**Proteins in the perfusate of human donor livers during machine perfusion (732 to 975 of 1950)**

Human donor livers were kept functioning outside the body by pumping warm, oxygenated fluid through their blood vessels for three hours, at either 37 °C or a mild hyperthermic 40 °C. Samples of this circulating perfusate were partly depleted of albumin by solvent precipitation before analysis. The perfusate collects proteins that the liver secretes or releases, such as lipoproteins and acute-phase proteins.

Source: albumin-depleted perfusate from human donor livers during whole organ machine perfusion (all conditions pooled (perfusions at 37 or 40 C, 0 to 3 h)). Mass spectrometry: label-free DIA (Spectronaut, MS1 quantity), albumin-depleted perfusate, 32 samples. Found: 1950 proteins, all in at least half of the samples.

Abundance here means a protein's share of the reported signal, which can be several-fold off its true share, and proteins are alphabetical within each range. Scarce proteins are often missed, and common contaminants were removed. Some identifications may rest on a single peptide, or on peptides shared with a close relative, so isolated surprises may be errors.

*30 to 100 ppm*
ACOX1 – Peroxisomal acyl-coenzyme A oxidase 1
ACTBL2 – Beta-actin-like protein 2
AGRN – Agrin
AIMP1 – Aminoacyl tRNA synthase complex-interacting multifunctional protein 1
AKR7A2 – Aflatoxin B1 aldehyde reductase member 2
ALDH3A2 – Aldehyde dehydrogenase family 3 member A2
ANGPTL6 – Angiopoietin-related protein 6
APOC4 – Apolipoprotein C-IV
ASGR1 – Asialoglycoprotein receptor 1
ASMTL – Probable bifunctional dTTP/UTP pyrophosphatase/methyltransferase protein
ASPDH – Aspartate dehydrogenase domain-containing protein
BCL2L13 – Bcl-2-like protein 13
BDH2 – Dehydrogenase/reductase SDR family member 6
CA3 – Carbonic anhydrase 3
CAST – Calpastatin
CDHR2 – Cadherin-related family member 2
CFD – Complement factor D
CLTC – Clathrin heavy chain 1
COL6A2 – Collagen alpha-2(VI) chain
CPSF6 – Cleavage and polyadenylation specificity factor subunit 6
CTBS – Di-N-acetylchitobiase
DBH – Dopamine beta-hydroxylase
DDX39B – Spliceosome RNA helicase DDX39B
DPP4 – Dipeptidyl peptidase 4
DPP9 – Dipeptidyl peptidase 9
DSC2 – Desmocollin-2
DSG2 – Desmoglein-2
ELANE – Neutrophil elastase
FAM114A1 – Protein NOXP20
FBLN5 – Fibulin-5
FLRT3 – Leucine-rich repeat transmembrane protein FLRT3
FN3K – Fructosamine-3-kinase
FUCA2 – Plasma alpha-L-fucosidase
FUS – RNA-binding protein FUS
GAMT – Guanidinoacetate N-methyltransferase
GART – Trifunctional purine biosynthetic protein adenosine-3
GFPT1 – Glutamine--fructose-6-phosphate aminotransferase [isomerizing] 1
GGCT – Gamma-glutamylcyclotransferase
GMPPA – Mannose-1-phosphate guanylyltransferase regulatory subunit alpha
GOT2 – Aspartate aminotransferase, mitochondrial
GP5 – Platelet glycoprotein V
GPC1 – Glypican-1
GPHN – Gephyrin
GPNMB – Transmembrane glycoprotein NMB
GPX2 – Glutathione peroxidase 2
GPX3 – Glutathione peroxidase 3
GYG2 – Glycogenin-2
H3-3A – Histone H3.3
HEBP1 – Heme-binding protein 1
HLA-A – HLA class I histocompatibility antigen, A alpha chain
HNRNPR – Heterogeneous nuclear ribonucleoprotein R
HNRNPUL2 – Heterogeneous nuclear ribonucleoprotein U-like protein 2
HSPE1 – 10 kDa heat shock protein, mitochondrial
IGHD – Immunoglobulin heavy constant delta
IGHV4-4 – Immunoglobulin heavy variable 4-4
IGKV1D-33/IGKV1-33 – Immunoglobulin kappa variable 1D-33
IGSF8 – Immunoglobulin superfamily member 8
ILF3 – Interleukin enhancer-binding factor 3
ITGA2B – Integrin alpha-IIb
KHSRP – Far upstream element-binding protein 2
LAMP2 – Lysosome-associated membrane glycoprotein 2
MACROH2A1 – Core histone macro-H2A.1
MAN2A1 – Alpha-mannosidase 2
MAP2K1 – Dual specificity mitogen-activated protein kinase kinase 1
MAT2A – S-adenosylmethionine synthase isoform type-2
MUC12 – Mucin-12
MYG1 – MYG1 exonuclease
NIT1 – Deaminated glutathione amidase
NIT2 – Omega-amidase NIT2
NME1 – Nucleoside diphosphate kinase A
PAK2 – Serine/threonine-protein kinase PAK 2
PCYOX1 – Prenylcysteine oxidase 1
PDIA4 – Protein disulfide-isomerase A4
PEF1 – Peflin
PFAS – Phosphoribosylformylglycinamidine synthase
PFKL – ATP-dependent 6-phosphofructokinase, liver type
PI16 – Peptidase inhibitor 16
PIR – Pirin
PITPNB – Phosphatidylinositol transfer protein beta isoform
PLS3 – Plastin-3
PPM1A – Protein phosphatase 1A
PRKAB2 – 5'-AMP-activated protein kinase subunit beta-2
PSMB4 – Proteasome subunit beta type-4
PSMC5 – 26S proteasome regulatory subunit 8
PTBP1 – Polypyrimidine tract-binding protein 1
PTGR2 – Prostaglandin reductase 2
PURB – Transcriptional regulator protein Pur-beta
QARS1 – Glutamine--tRNA ligase
RELN – Reelin
RNASE2 – Non-secretory ribonuclease
RPL11 – Large ribosomal subunit protein uL5
RPL5 – Large ribosomal subunit protein uL18
RTCB – RNA-splicing ligase RtcB homolog
SDF4 – 45 kDa calcium-binding protein
SEC24A – Protein transport protein Sec24A
SEC24C – Protein transport protein Sec24C
SELL – L-selectin
SEPTIN7 – Septin-7
SEPTIN9 – Septin-9
SERPINB6 – Serpin B6
SHPK – Sedoheptulokinase
SLC4A1 – Band 3 anion transport protein
SNRPD1 – Small nuclear ribonucleoprotein Sm D1
SORCS2 – VPS10 domain-containing receptor SorCS2
SPP2 – Secreted phosphoprotein 24
SSB – Lupus La protein
STRAP – Serine-threonine kinase receptor-associated protein
TARS1 – Threonine--tRNA ligase 1, cytoplasmic
TCP1 – T-complex protein 1 subunit alpha
TLN1 – Talin-1
TRAP1 – Heat shock protein 75 kDa, mitochondrial
TUBA4A – Tubulin alpha-4A chain
UGT8 – 2-hydroxyacylsphingosine 1-beta-galactosyltransferase
USO1 – General vesicular transport factor p115
USP14 – Ubiquitin carboxyl-terminal hydrolase 14
VASP – Vasodilator-stimulated phosphoprotein
VAV2 – Guanine nucleotide exchange factor VAV2
VCL – Vinculin

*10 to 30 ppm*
ABAT – 4-aminobutyrate aminotransferase, mitochondrial
ADIPOQ – Adiponectin
AIFM1 – Apoptosis-inducing factor 1, mitochondrial
AKR1A1 – Aldo-keto reductase family 1 member A1
AP2A2 – AP-2 complex subunit alpha-2
ATIC – Bifunctional purine biosynthesis protein ATIC
AXL – Tyrosine-protein kinase receptor UFO
BIN1 – Myc box-dependent-interacting protein 1
CAND1 – Cullin-associated NEDD8-dissociated protein 1
CAPG – Macrophage-capping protein
CAPNS1 – Calpain small subunit 1
CCT2 – T-complex protein 1 subunit beta
CCT6A – T-complex protein 1 subunit zeta
CD55 – Complement decay-accelerating factor
CHORDC1 – Cysteine and histidine-rich domain-containing protein 1
CNBP – CCHC-type zinc finger nucleic acid binding protein
COL1A2 – Collagen alpha-2(I) chain
COPA – Coatomer subunit alpha
COPG1 – Coatomer subunit gamma-1
CSF1R – Macrophage colony-stimulating factor 1 receptor
CSTB – Cystatin-B
CYB5A – Cytochrome b5
DARS1 – Aspartate--tRNA ligase, cytoplasmic
EIF2A – Eukaryotic translation initiation factor 2A
EIF3I – Eukaryotic translation initiation factor 3 subunit I
EIF4A1 – Eukaryotic initiation factor 4A-I
EIF4E – Eukaryotic translation initiation factor 4E
EIF4G1 – Eukaryotic translation initiation factor 4 gamma 1
EIF5B – Eukaryotic translation initiation factor 5B
EML2 – Echinoderm microtubule-associated protein-like 2
EPB41L2 – Band 4.1-like protein 2
ERP44 – Endoplasmic reticulum resident protein 44
GMPPB – Mannose-1-phosphate guanylyltransferase catalytic subunit beta
GNB1 – Guanine nucleotide-binding protein G(I)/G(S)/G(T) subunit beta-1
H2AC11/H2AC7/H2AC20/… – Histone H2A type 1
HAL – Histidine ammonia-lyase
HBD – Hemoglobin subunit delta
HDLBP – Vigilin
HMGB1 – High mobility group protein B1
HMGCS2 – Hydroxymethylglutaryl-CoA synthase, mitochondrial
HNRNPH1 – Heterogeneous nuclear ribonucleoprotein H
HNRNPL – Heterogeneous nuclear ribonucleoprotein L
HPGD – 15-hydroxyprostaglandin dehydrogenase [NAD(+)]
HSPA13 – Heat shock 70 kDa protein 13
HSPA7 – Putative heat shock 70 kDa protein 7
IGKV1-27 – Immunoglobulin kappa variable 1-27
IGLV1-51 – Immunoglobulin lambda variable 1-51
IGLV5-45 – Immunoglobulin lambda variable 5-45
IGLV6-57 – Immunoglobulin lambda variable 6-57
INHBC – Inhibin beta C chain
INHBE – Inhibin beta E chain
INPP5F – Phosphatidylinositide phosphatase SAC2
ISLR – Immunoglobulin superfamily containing leucine-rich repeat protein
LILRA3 – Leukocyte immunoglobulin-like receptor subfamily A member 3
LMAN1 – Protein ERGIC-53
LRRC59 – Leucine-rich repeat-containing protein 59
MAN2C1 – Alpha-mannosidase 2C1
MAP4 – Microtubule-associated protein 4
MDH2 – Malate dehydrogenase, mitochondrial
MMP9 – Matrix metalloproteinase-9
MMRN1 – Multimerin-1
MTDH – Protein LYRIC
MVD – Diphosphomevalonate decarboxylase
NDRG1 – Protein NDRG1
NHERF1 – Na(+)/H(+) exchange regulatory cofactor NHE-RF1
NPEPPS – Puromycin-sensitive aminopeptidase
NQO2 – Ribosyldihydronicotinamide dehydrogenase [quinone]
NUCKS1 – Nuclear ubiquitous casein and cyclin-dependent kinase substrate 1
OPLAH – 5-oxoprolinase
PA2G4 – Proliferation-associated protein 2G4
PARPBP – PCNA-interacting partner
PCDH1 – Protocadherin-1
PDCD6IP – Programmed cell death 6-interacting protein
PDIA6 – Protein disulfide-isomerase A6
PLEK – Pleckstrin
PPA1 – Inorganic pyrophosphatase
PPIC – Peptidyl-prolyl cis-trans isomerase C
PPP2R1A – Serine/threonine-protein phosphatase 2A 65 kDa regulatory subunit A alpha isoform
PRKAR1A – cAMP-dependent protein kinase type I-alpha regulatory subunit
PRKDC – DNA-dependent protein kinase catalytic subunit
PSMC1 – 26S proteasome regulatory subunit 4
PSMC2 – 26S proteasome regulatory subunit 7
PSMC6 – 26S proteasome regulatory subunit 10B
PSMD2 – 26S proteasome non-ATPase regulatory subunit 2
PTPN11 – Tyrosine-protein phosphatase non-receptor type 11
PTPRS – Receptor-type tyrosine-protein phosphatase S
PVR – Poliovirus receptor
RAB13 – Ras-related protein Rab-13
RAB14 – Ras-related protein Rab-14
RBBP7 – Histone-binding protein RBBP7
RBKS – Ribokinase
RP2 – Protein XRP2
RPS14 – Small ribosomal subunit protein uS11
RPS18 – Small ribosomal subunit protein uS13
RPS27L – Ribosomal protein eS27-like
RPS4X – Small ribosomal subunit protein eS4, X isoform
SAT2 – Thialysine N-epsilon-acetyltransferase
SCYL1 – N-terminal kinase-like protein
SDSL – Serine dehydratase-like
SHTN1 – Shootin-1
SND1 – Staphylococcal nuclease domain-containing protein 1
SPR – Sepiapterin reductase
SPTAN1 – Spectrin alpha chain, non-erythrocytic 1
SRSF4/SRSF5/SRSF6 – Serine/arginine-rich splicing factor 4
STAT1 – Signal transducer and activator of transcription 1-alpha/beta
SUOX – Sulfite oxidase, mitochondrial
SYNCRIP – Heterogeneous nuclear ribonucleoprotein Q
TAGLN – Transgelin
TALDO1 – Transaldolase
TJP1 – Tight junction protein 1
TPMT – Thiopurine S-methyltransferase
TPP1 – Tripeptidyl-peptidase 1
TST – Thiosulfate sulfurtransferase
TTC38 – Tetratricopeptide repeat protein 38
TUBA1C – Tubulin alpha-1C chain
TXNDC17 – Thioredoxin domain-containing protein 17
TXNRD1 – Thioredoxin reductase 1, cytoplasmic
TYMP – Thymidine phosphorylase
UBE2D3/UBE2D2 – Ubiquitin-conjugating enzyme E2 D3
UBQLN1 – Ubiquilin-1
UPF1 – Regulator of nonsense transcripts 1
USP5 – Ubiquitin carboxyl-terminal hydrolase 5
VIM – Vimentin
WARS1 – Tryptophan--tRNA ligase, cytoplasmic
YBX1 – Y-box-binding protein 1
YOD1 – Ubiquitin thioesterase OTU1